Proteins of mouse fetal forebrain neural stem cell cultures (rows 1–290 of 1452)

Neural stem cell lines were grown from the dorsal forebrain of E12.5 mouse fetuses whose mothers had been injected at E9.5 with either Poly I:C or saline. Poly I:C is a synthetic double-stranded RNA that mimics viral infection, and injecting it during pregnancy is a common model of maternal immune activation. The cells were either expanded with EGF and FGF-2 or switched to a differentiation medium for seven days to give neurons and glia. This profile pools all of these conditions (undifferentiated or differentiated cells from saline- or Poly I:C-treated mothers) rather than representing one of them.

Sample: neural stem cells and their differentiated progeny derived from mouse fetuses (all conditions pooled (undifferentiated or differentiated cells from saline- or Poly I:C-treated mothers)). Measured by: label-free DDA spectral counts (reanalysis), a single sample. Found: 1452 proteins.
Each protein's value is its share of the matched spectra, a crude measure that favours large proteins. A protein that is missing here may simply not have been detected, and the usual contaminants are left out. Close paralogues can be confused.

| rank | gene name | protein | abundance (%) |
| --- | --- | --- | --- |
| 1 | Ckb | Creatine kinase B-type | 1.4 |
| 2 | Actb | Actin, cytoplasmic 1 | 1.2 |
| 3 | Tubb5 | Tubulin beta-5 chain | 0.8 |
| 4 | Atp5f1b | ATP synthase F(1) complex catalytic subunit beta, mitochondrial | 0.74 |
| 5 | H2bc4 | Histone H2B type 1-C/E/G | 0.68 |
| 6 | Sptan1 | Spectrin alpha chain, non-erythrocytic 1 | 0.56 |
| 7 | Fabp7 | Fatty acid-binding protein, brain | 0.49 |
| 8 | Myh9 | Myosin-9 | 0.49 |
| 9 | H4c1 | Histone H4 | 0.47 |
| 10 | Vim | Vimentin | 0.45 |
| 11 | Atp5f1a | ATP synthase F(1) complex subunit alpha, mitochondrial | 0.45 |
| 12 | Hspd1 | 60 kDa heat shock protein, mitochondrial | 0.45 |
| 13 | Tuba1b | Tubulin alpha-1B chain | 0.41 |
| 14 | Fasn | Fatty acid synthase | 0.41 |
| 15 | Hsp90ab1 | Heat shock protein HSP 90-beta | 0.39 |
| 16 | Ywhae | 14-3-3 protein epsilon | 0.39 |
| 17 | Sptbn1 | Spectrin beta chain, non-erythrocytic 1 | 0.39 |
| 18 | Cltc | Clathrin heavy chain 1 | 0.37 |
| 19 | Aco2 | Aconitate hydratase, mitochondrial | 0.37 |
| 20 | H2ac4 | Histone H2A type 1-B | 0.36 |
| 21 | Glud1 | Glutamate dehydrogenase 1, mitochondrial | 0.35 |
| 22 | Eef1a1 | Elongation factor 1-alpha 1 | 0.35 |
| 23 | Hspa9 | Stress-70 protein, mitochondrial | 0.34 |
| 24 | Hadha | Trifunctional enzyme subunit alpha, mitochondrial | 0.33 |
| 25 | Lrp1 | Prolow-density lipoprotein receptor-related protein 1 | 0.31 |
| 26 | Eef2 | Elongation factor 2 | 0.3 |
| 27 | Hspa8 | Heat shock cognate 71 kDa protein | 0.3 |
| 28 | Pygb | Glycogen phosphorylase, brain form | 0.3 |
| 29 | Aldh1l1 | Cytosolic 10-formyltetrahydrofolate dehydrogenase | 0.29 |
| 30 | Aldoc | Fructose-bisphosphate aldolase C | 0.28 |
| 31 | Tkt | Transketolase | 0.28 |
| 32 | Gapdh | Glyceraldehyde-3-phosphate dehydrogenase | 0.28 |
| 33 | Eno1 | Alpha-enolase | 0.27 |
| 34 | Psap | Prosaposin | 0.25 |
| 35 | Ywhaz | 14-3-3 protein zeta/delta | 0.25 |
| 36 | Pkm | Pyruvate kinase PKM | 0.25 |
| 37 | Msn | Moesin | 0.25 |
| 38 | Vcp | Transitional endoplasmic reticulum ATPase | 0.25 |
| 39 | Lmnb1 | Lamin-B1 | 0.24 |
| 40 | Hnrnpk | Heterogeneous nuclear ribonucleoprotein K | 0.23 |
| 41 | Flna | Filamin-A | 0.23 |
| 42 | Dync1h1 | Cytoplasmic dynein 1 heavy chain 1 | 0.23 |
| 43 | Sdha | Succinate dehydrogenase [ubiquinone] flavoprotein subunit, mitochondrial | 0.23 |
| 44 | Gpd2 | Glycerol-3-phosphate dehydrogenase, mitochondrial | 0.23 |
| 45 | Hnrnpa2b1 | Heterogeneous nuclear ribonucleoproteins A2/B1 | 0.23 |
| 46 | Gfap | Glial fibrillary acidic protein | 0.23 |
| 47 | H3c1 | Histone H3.1 | 0.22 |
| 48 | Hnrnpa3 | Heterogeneous nuclear ribonucleoprotein A3 | 0.22 |
| 49 | Immt | MICOS complex subunit Mic60 | 0.22 |
| 50 | Phgdh | D-3-phosphoglycerate dehydrogenase | 0.21 |
| 51 | Uba1 | Ubiquitin-like modifier-activating enzyme 1 | 0.21 |
| 52 | Hnrnpm | Heterogeneous nuclear ribonucleoprotein M | 0.21 |
| 53 | Sfpq | Splicing factor, proline- and glutamine-rich | 0.21 |
| 54 | Macf1 | Microtubule-actin cross-linking factor 1, isoforms 1/2/3/4 | 0.21 |
| 55 | Lrpprc | Leucine-rich PPR motif-containing protein, mitochondrial | 0.21 |
| 56 | Prdx6 | Peroxiredoxin-6 | 0.21 |
| 57 | Pdia3 | Protein disulfide-isomerase A3 | 0.2 |
| 58 | Dpysl2 | Dihydropyrimidinase-related protein 2 | 0.2 |
| 59 | Hnrnpu | Heterogeneous nuclear ribonucleoprotein U | 0.19 |
| 60 | Glul | Glutamine synthetase | 0.19 |
| 61 | Gnai2 | Guanine nucleotide-binding protein G(i) subunit alpha-2 | 0.19 |
| 62 | Cfl1 | Cofilin-1 | 0.19 |
| 63 | Hk1 | Hexokinase-1 | 0.19 |
| 64 | Pgk1 | Phosphoglycerate kinase 1 | 0.19 |
| 65 | Ogdh | 2-oxoglutarate dehydrogenase complex component E1 | 0.19 |
| 66 | Hspa5 | Endoplasmic reticulum chaperone BiP | 0.19 |
| 67 | Mdh2 | Malate dehydrogenase, mitochondrial | 0.18 |
| 68 | Hsp90b1 | Endoplasmin | 0.18 |
| 69 | Ganab | Neutral alpha-glucosidase AB | 0.18 |
| 70 | Snd1 | Staphylococcal nuclease domain-containing protein 1 | 0.17 |
| 71 | Oat | Ornithine aminotransferase, mitochondrial | 0.17 |
| 72 | Ndufs1 | NADH-ubiquinone oxidoreductase 75 kDa subunit, mitochondrial | 0.17 |
| 73 | Ahcyl1 | S-adenosylhomocysteine hydrolase-like protein 1 | 0.17 |
| 74 | P4hb | Protein disulfide-isomerase | 0.17 |
| 75 | Ddx3x | ATP-dependent RNA helicase DDX3X | 0.17 |
| 76 | Cat | Catalase | 0.17 |
| 77 | Hsp90aa1 | Heat shock protein HSP 90-alpha | 0.17 |
| 78 | Hmgb1 | High mobility group protein B1 | 0.17 |
| 79 | Rrbp1 | Ribosome-binding protein 1 | 0.17 |
| 80 | Slc25a5 | ADP/ATP translocase 2 | 0.17 |
| 81 | Idh1 | Isocitrate dehydrogenase [NADP] cytoplasmic | 0.17 |
| 82 | Numa1 | Nuclear mitotic apparatus protein 1 | 0.17 |
| 83 | Cct2 | T-complex protein 1 subunit beta | 0.17 |
| 84 | Gdi2 | Rab GDP dissociation inhibitor beta | 0.17 |
| 85 | Gstm1 | Glutathione S-transferase Mu 1 | 0.16 |
| 86 | Matr3 | Matrin-3 | 0.16 |
| 87 | Acox1 | Peroxisomal acyl-coenzyme A oxidase 1 | 0.16 |
| 88 | Eif4a1 | Eukaryotic initiation factor 4A-I | 0.16 |
| 89 | Idh2 | Isocitrate dehydrogenase [NADP], mitochondrial | 0.16 |
| 90 | Apoe | Apolipoprotein E | 0.16 |
| 91 | Ppp2r1a | Serine/threonine-protein phosphatase 2A 65 kDa regulatory subunit A alpha isoform | 0.16 |
| 92 | Myh10 | Myosin-10 | 0.16 |
| 93 | Oxct1 | Succinyl-CoA:3-ketoacid coenzyme A transferase 1, mitochondrial | 0.15 |
| 94 | Ncl | Nucleolin | 0.15 |
| 95 | Pdia4 | Protein disulfide-isomerase A4 | 0.15 |
| 96 | Myo6 | Unconventional myosin-VI | 0.15 |
| 97 | Anxa6 | Annexin A6 | 0.15 |
| 98 | Tln1 | Talin-1 | 0.15 |
| 99 | Ppia | Peptidyl-prolyl cis-trans isomerase A | 0.15 |
| 100 | Calr | Calreticulin | 0.15 |
| 101 | Eftud2 | 116 kDa U5 small nuclear ribonucleoprotein component | 0.15 |
| 102 | Acadl | Long-chain specific acyl-CoA dehydrogenase, mitochondrial | 0.15 |
| 103 | Acaa2 | 3-ketoacyl-CoA thiolase, mitochondrial | 0.15 |
| 104 | Gatm | Glycine amidinotransferase, mitochondrial | 0.15 |
| 105 | Usp5 | Ubiquitin carboxyl-terminal hydrolase 5 | 0.15 |
| 106 | Dld | Dihydrolipoyl dehydrogenase, mitochondrial | 0.15 |
| 107 | Eif3a | Eukaryotic translation initiation factor 3 subunit A | 0.15 |
| 108 | Ctnna1 | Catenin alpha-1 | 0.15 |
| 109 | Actn4 | Alpha-actinin-4 | 0.15 |
| 110 | Ap2b1 | AP-2 complex subunit beta | 0.15 |
| 111 | Pgam1 | Phosphoglycerate mutase 1 | 0.14 |
| 112 | Shmt2 | Serine hydroxymethyltransferase, mitochondrial | 0.14 |
| 113 | Ddx39b | Spliceosome RNA helicase Ddx39b | 0.14 |
| 114 | Acsf2 | Medium-chain acyl-CoA ligase ACSF2, mitochondrial | 0.14 |
| 115 | Hspa4 | Heat shock 70 kDa protein 4 | 0.14 |
| 116 | Ddah1 | N(G),N(G)-dimethylarginine dimethylaminohydrolase 1 | 0.14 |
| 117 | Cct8 | T-complex protein 1 subunit theta | 0.14 |
| 118 | Cs | Citrate synthase, mitochondrial | 0.14 |
| 119 | Cct3 | T-complex protein 1 subunit gamma | 0.14 |
| 120 | Gpt2 | Alanine aminotransferase 2 | 0.14 |
| 121 | Ctsd | Cathepsin D | 0.14 |
| 122 | Syncrip | Heterogeneous nuclear ribonucleoprotein Q | 0.13 |
| 123 | Ipo5 | Importin-5 | 0.13 |
| 124 | Ktn1 | Kinectin | 0.13 |
| 125 | Tufm | Elongation factor Tu, mitochondrial | 0.13 |
| 126 | Tardbp | TAR DNA-binding protein 43 | 0.13 |
| 127 | Pcx | Pyruvate carboxylase | 0.13 |
| 128 | Gldc | Glycine dehydrogenase (decarboxylating), mitochondrial | 0.13 |
| 129 | Anxa5 | Annexin A5 | 0.13 |
| 130 | Atp6v1a | V-type proton ATPase catalytic subunit A | 0.13 |
| 131 | Dbi | Acyl-CoA-binding protein | 0.13 |
| 132 | Vcl | Vinculin | 0.13 |
| 133 | Dpysl3 | Dihydropyrimidinase-related protein 3 | 0.13 |
| 134 | Ank2 | Ankyrin-2 | 0.13 |
| 135 | Uqcrc2 | Cytochrome b-c1 complex subunit 2, mitochondrial | 0.13 |
| 136 | Coro1c | Coronin-1C | 0.13 |
| 137 | Idh3b | Isocitrate dehydrogenase | 0.13 |
| 138 | Eef1g | Elongation factor 1-gamma | 0.13 |
| 139 | Pabpc1 | Polyadenylate-binding protein 1 | 0.13 |
| 140 | Acsbg1 | Long-chain-fatty-acid--CoA ligase ACSBG1 | 0.13 |
| 141 | Hsd17b4 | Peroxisomal multifunctional enzyme type 2 | 0.13 |
| 142 | Aars1 | Alanine--tRNA ligase, cytoplasmic | 0.13 |
| 143 | Atp5pd | ATP synthase peripheral stalk subunit d, mitochondrial | 0.13 |
| 144 | Aldh18a1 | Delta-1-pyrroline-5-carboxylate synthase | 0.13 |
| 145 | Atp1a2 | Sodium/potassium-transporting ATPase subunit alpha-2 | 0.13 |
| 146 | Kpnb1 | Importin subunit beta-1 | 0.13 |
| 147 | Eif5a | Eukaryotic translation initiation factor 5A-1 | 0.12 |
| 148 | H1-2 | Histone H1.2 | 0.12 |
| 149 | Rbmxl1 | RNA binding motif protein, X-linked-like-1 | 0.12 |
| 150 | Ndrg2 | Protein NDRG2 | 0.12 |
| 151 | Serpinh1 | Serpin H1 | 0.12 |
| 152 | Tpi1 | Triosephosphate isomerase | 0.12 |
| 153 | Vdac1 | Non-selective voltage-gated ion channel VDAC1 | 0.12 |
| 154 | Acat1 | Acetyl-CoA acetyltransferase, mitochondrial | 0.12 |
| 155 | Fabp5 | Fatty acid-binding protein 5 | 0.12 |
| 156 | Atp5f1c | ATP synthase F(1) complex subunit gamma, mitochondrial | 0.12 |
| 157 | Ctsb | Cathepsin B | 0.12 |
| 158 | Nme2 | Nucleoside diphosphate kinase B | 0.12 |
| 159 | Dhx9 | ATP-dependent RNA helicase A | 0.12 |
| 160 | Cand1 | Cullin-associated NEDD8-dissociated protein 1 | 0.12 |
| 161 | Ddx1 | ATP-dependent RNA helicase DDX1 | 0.12 |
| 162 | Fubp1 | Far upstream element-binding protein 1 | 0.12 |
| 163 | Uqcrc1 | Cytochrome b-c1 complex subunit 1, mitochondrial | 0.12 |
| 164 | Ilf3 | Interleukin enhancer-binding factor 3 | 0.12 |
| 165 | Maoa | Amine oxidase [flavin-containing] A | 0.12 |
| 166 | Dars1 | Aspartate--tRNA ligase, cytoplasmic | 0.12 |
| 167 | Appl2 | DCC-interacting protein 13-beta | 0.12 |
| 168 | Snrnp200 | U5 small nuclear ribonucleoprotein 200 kDa helicase | 0.12 |
| 169 | Fscn1 | Fascin | 0.12 |
| 170 | Rbm14 | RNA-binding protein 14 | 0.12 |
| 171 | Cct7 | T-complex protein 1 subunit eta | 0.12 |
| 172 | Ddb1 | DNA damage-binding protein 1 | 0.12 |
| 173 | Lap3 | Cytosol aminopeptidase | 0.11 |
| 174 | Eprs1 | Bifunctional glutamate/proline--tRNA ligase | 0.11 |
| 175 | Sucla2 | Succinate--CoA ligase [ADP-forming] subunit beta, mitochondrial | 0.11 |
| 176 | Ndufv1 | NADH dehydrogenase [ubiquinone] flavoprotein 1, mitochondrial | 0.11 |
| 177 | Chd4 | Chromodomain-helicase-DNA-binding protein 4 | 0.11 |
| 178 | Ldha | L-lactate dehydrogenase A chain | 0.11 |
| 179 | Sdhb | Succinate dehydrogenase [ubiquinone] iron-sulfur subunit, mitochondrial | 0.11 |
| 180 | Cnn3 | Calponin-3 | 0.11 |
| 181 | Hspe1 | 10 kDa heat shock protein, mitochondrial | 0.11 |
| 182 | Rps3 | Small ribosomal subunit protein uS3 | 0.11 |
| 183 | Cct4 | T-complex protein 1 subunit delta | 0.11 |
| 184 | Map4 | Microtubule-associated protein 4 | 0.11 |
| 185 | Etfa | Electron transfer flavoprotein subunit alpha, mitochondrial | 0.11 |
| 186 | Calm1 | Calmodulin-1 | 0.11 |
| 187 | Hnrnpl | Heterogeneous nuclear ribonucleoprotein L | 0.11 |
| 188 | Prdx1 | Peroxiredoxin-1 | 0.11 |
| 189 | Npepps | Puromycin-sensitive aminopeptidase | 0.11 |
| 190 | Myef2 | Myelin expression factor 2 | 0.11 |
| 191 | Blmh | Bleomycin hydrolase | 0.11 |
| 192 | Tuba1a | Tubulin alpha-1A chain | 0.11 |
| 193 | Tjp1 | Tight junction protein 1 | 0.11 |
| 194 | Tubb2b | Tubulin beta-2B chain | 0.11 |
| 195 | Aldh6a1 | Methylmalonate-semialdehyde/malonate-semialdehyde dehydrogenase [acylating], mitochondrial | 0.11 |
| 196 | Acly | ATP-citrate synthase | 0.11 |
| 197 | Ldhb | L-lactate dehydrogenase B chain | 0.11 |
| 198 | Rps27a | Ubiquitin-ribosomal protein eS31 fusion protein | 0.11 |
| 199 | Mfge8 | Lactadherin | 0.11 |
| 200 | Nono | Non-POU domain-containing octamer-binding protein | 0.11 |
| 201 | Stoml2 | Stomatin-like protein 2, mitochondrial | 0.11 |
| 202 | Gpi | Glucose-6-phosphate isomerase | 0.11 |
| 203 | Tpm3-rs7 | Tropomyosin 3, related sequence 7 | 0.11 |
| 204 | Ezr | Ezrin | 0.11 |
| 205 | Ddx17 | Probable ATP-dependent RNA helicase DDX17 | 0.11 |
| 206 | Idh3a | Isocitrate dehydrogenase [NAD] subunit alpha, mitochondrial | 0.11 |
| 207 | Psmd1 | 26S proteasome non-ATPase regulatory subunit 1 | 0.11 |
| 208 | Pa2g4 | Proliferation-associated protein 2G4 | 0.11 |
| 209 | Vwa5a | von Willebrand factor A domain-containing protein 5A | 0.11 |
| 210 | Canx | Calnexin | 0.11 |
| 211 | Aldoa | Fructose-bisphosphate aldolase A | 0.11 |
| 212 | Tcp1 | T-complex protein 1 subunit alpha | 0.11 |
| 213 | Wdr1 | WD repeat-containing protein 1 | 0.11 |
| 214 | Ahcy | Adenosylhomocysteinase | 0.11 |
| 215 | Cct6a | T-complex protein 1 subunit zeta | 0.11 |
| 216 | Etfdh | Electron transfer flavoprotein-ubiquinone oxidoreductase, mitochondrial | 0.11 |
| 217 | Srsf1 | Serine/arginine-rich splicing factor 1 | 0.1 |
| 218 | Hsdl2 | Hydroxysteroid dehydrogenase-like protein 2 | 0.1 |
| 219 | Pfn1 | Profilin-1 | 0.1 |
| 220 | Cdc42 | Cell division control protein 42 homolog | 0.1 |
| 221 | Snx5 | Sorting nexin-5 | 0.1 |
| 222 | Hadhb | Trifunctional enzyme subunit beta, mitochondrial | 0.1 |
| 223 | Mthfd1 | C-1-tetrahydrofolate synthase, cytoplasmic | 0.1 |
| 224 | Phb1 | Prohibitin 1 | 0.1 |
| 225 | Septin7 | Septin-7 | 0.1 |
| 226 | Acadvl | Very long-chain specific acyl-CoA dehydrogenase, mitochondrial | 0.1 |
| 227 | Lgals1 | Galectin-1 | 0.1 |
| 228 | Hnrnph1 | Heterogeneous nuclear ribonucleoprotein H | 0.1 |
| 229 | Atp5pb | ATP synthase peripheral stalk subunit b, mitochondrial | 0.1 |
| 230 | Trim28 | Transcription intermediary factor 1-beta | 0.1 |
| 231 | Ssb | Lupus La protein homolog | 0.1 |
| 232 | Ap2a2 | AP-2 complex subunit alpha-2 | 0.1 |
| 233 | Etfb | Electron transfer flavoprotein subunit beta | 0.1 |
| 234 | G3bp1 | Ras GTPase-activating protein-binding protein 1 | 0.1 |
| 235 | Rpl7a | Large ribosomal subunit protein eL8 | 0.1 |
| 236 | Prep | Prolyl endopeptidase | 0.1 |
| 237 | Psmd11 | 26S proteasome non-ATPase regulatory subunit 11 | 0.094 |
| 238 | Suclg2 | Succinate--CoA ligase [GDP-forming] subunit beta, mitochondrial | 0.094 |
| 239 | Pdlim5 | PDZ and LIM domain protein 5 | 0.094 |
| 240 | Fermt2 | Fermitin family homolog 2 | 0.094 |
| 241 | Mapk1 | Mitogen-activated protein kinase 1 | 0.094 |
| 242 | Map2 | Microtubule-associated protein 2 | 0.094 |
| 243 | Dhx15 | ATP-dependent RNA helicase DHX15 | 0.094 |
| 244 | Atp5po | ATP synthase peripheral stalk subunit OSCP, mitochondrial | 0.094 |
| 245 | Fkbp4 | Peptidyl-prolyl cis-trans isomerase FKBP4 | 0.094 |
| 246 | Cotl1 | Coactosin-like protein | 0.094 |
| 247 | Marcks | Myristoylated alanine-rich C-kinase substrate | 0.094 |
| 248 | Uqcrfs1 | Cytochrome b-c1 complex subunit Rieske, mitochondrial | 0.094 |
| 249 | Hnrnpll | Heterogeneous nuclear ribonucleoprotein L-like | 0.094 |
| 250 | Epb41l2 | Band 4.1-like protein 2 | 0.094 |
| 251 | Septin2 | Septin-2 | 0.094 |
| 252 | Pdha1 | Pyruvate dehydrogenase E1 component subunit alpha, somatic form, mitochondrial | 0.094 |
| 253 | Psmc4 | 26S proteasome regulatory subunit 6B | 0.094 |
| 254 | Hnrnpa1 | Heterogeneous nuclear ribonucleoprotein A1 | 0.094 |
| 255 | Pdhb | Pyruvate dehydrogenase E1 component subunit beta, mitochondrial | 0.094 |
| 256 | Vdac2 | Non-selective voltage-gated ion channel VDAC2 | 0.094 |
| 257 | Fh | Fumarate hydratase, mitochondrial | 0.094 |
| 258 | Gnb1 | Guanine nucleotide-binding protein G(I)/G(S)/G(T) subunit beta-1 | 0.094 |
| 259 | Acadm | Medium-chain specific acyl-CoA dehydrogenase, mitochondrial | 0.094 |
| 260 | Phb2 | Prohibitin-2 | 0.094 |
| 261 | Eif4a3 | Eukaryotic initiation factor 4A-III | 0.094 |
| 262 | Txn | Thioredoxin | 0.094 |
| 263 | Psmc2 | 26S proteasome regulatory subunit 7 | 0.094 |
| 264 | Aldh2 | Aldehyde dehydrogenase, mitochondrial | 0.094 |
| 265 | Kif5b | Kinesin-1 heavy chain | 0.094 |
| 266 | Slc25a12 | Electrogenic aspartate/glutamate antiporter SLC25A12, mitochondrial | 0.094 |
| 267 | Lonp1 | Lon protease homolog, mitochondrial | 0.094 |
| 268 | Ugp2 | UTP--glucose-1-phosphate uridylyltransferase | 0.094 |
| 269 | Plec | Plectin | 0.094 |
| 270 | Fubp3 | K Homology domain-containing protein | 0.094 |
| 271 | Cad | Multifunctional protein CAD | 0.087 |
| 272 | Rpsa | Small ribosomal subunit protein uS2 | 0.087 |
| 273 | Rpl6 | Large ribosomal subunit protein eL6 | 0.087 |
| 274 | Abat | 4-aminobutyrate aminotransferase, mitochondrial | 0.087 |
| 275 | Asrgl1 | Isoaspartyl peptidase/L-asparaginase | 0.087 |
| 276 | Ak3 | GTP:AMP phosphotransferase AK3, mitochondrial | 0.087 |
| 277 | Pebp1 | Phosphatidylethanolamine-binding protein 1 | 0.087 |
| 278 | Septin9 | Septin-9 | 0.087 |
| 279 | Ywhaq | 14-3-3 protein theta | 0.087 |
| 280 | Arhgdia | Rho GDP-dissociation inhibitor 1 | 0.087 |
| 281 | Hp1bp3 | Heterochromatin protein 1-binding protein 3 | 0.087 |
| 282 | Tpr | Nucleoprotein TPR | 0.087 |
| 283 | Asah1 | Acid ceramidase | 0.087 |
| 284 | Npm1 | Nucleophosmin | 0.087 |
| 285 | Psmc1 | 26S proteasome regulatory subunit 4 | 0.087 |
| 286 | Cct5 | T-complex protein 1 subunit epsilon | 0.087 |
| 287 | Prkcsh | Glucosidase 2 subunit beta | 0.087 |
| 288 | Ppp1ca | Serine/threonine-protein phosphatase PP1-alpha catalytic subunit | 0.087 |
| 289 | Idh3g | Isocitrate dehydrogenase [NAD] subunit gamma 1, mitochondrial | 0.087 |
| 290 | Hnrnpul2 | Heterogeneous nuclear ribonucleoprotein U-like protein 2 | 0.087 |

Along with cytoskeletal, glycolytic and mitochondrial proteins, the most abundant proteins include brain fatty acid-binding protein (Fabp7), creatine kinase B, vimentin, aldolase C, Aldh1l1 and GFAP. These are typical of radial glia-like progenitors and astroglial cells, which fits neural stem cells and their glial progeny. Because undifferentiated and differentiated cells from both treatments are pooled, the balance between progenitor and differentiated cell proteins should not be over-interpreted.